## ISOC1 Isochorismatase domain containing 1, Sus scrofa

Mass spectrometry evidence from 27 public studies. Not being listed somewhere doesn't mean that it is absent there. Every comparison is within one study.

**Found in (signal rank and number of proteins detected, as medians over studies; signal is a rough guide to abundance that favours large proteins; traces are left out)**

  pituitary gland | #300 of 6400 (1 study)
  heart | #420 of 2400 (1 study)
  left atrium | #730 of 5200 (1 study)
  right atrium | #730 of 5200 (1 study)
  fermented sausage (Sus scrofa with Lactococcus lactis) | #480 of 1900 (1 study)
  right ventricle | #800 of 5000 (1 study)
  left ventricle | #900 of 5000 (1 study)
  IPEC-J2 cells | #590 of 2000 (1 study)
  lung | #980 of 4600 (1 study)
  IPEC-J2 cells (Sus scrofa with Salmonella enterica) | #680 of 2100 (1 study)
  heart left ventricle | #750 of 2400 (2 studies, 710 to 790)
  longissimus dorsi muscle | #1100 of 5100 (1 study)
  anterior pituitary cells | #1200 of 6400 (1 study)
  pancreas | #1300 of 6500 (2 studies, 1000 to 1500)
  pancreatic ductal organoids | #1500 of 8300 (1 study)
  lung | #1100 of 4200 (2 studies, 1000 to 1200)
  stomach pylorus | #1000 of 3000 (1 study)
  lung lower lobe | #1100 of 3200 (1 study)
  liver | #1200 of 3700 (2 studies, 1100 to 1300)
  endometrium | #1400 of 5100 (1 study)
  jejunum | #1200 of 3500 (1 study)
  heart | #780 of 1400 (1 study)
  stomach fundus | #1100 of 2400 (1 study)
  lung upper lobe | #1200 of 2900 (1 study)
  artery | #1000 of 2100 (1 study)
  caudate nucleus | #1800 of 5100 (1 study)
  proximal colon | #1500 of 3500 (1 study)
  oocytes | #1100 of 1700 (1 study)
  cerebral cortex | #1800 of 4600 (1 study)
  airway leukocytes | #1400 of 2400 (1 study)
  kidney | #1700 of 3300 (1 study)
  skeletal muscle | #1600 of 3000 (1 study)
  cecum | #1900 of 3500 (1 study)
  granulosa cells | #2200 of 4300 (1 study)
  duodenum | #2400 of 3500 (1 study)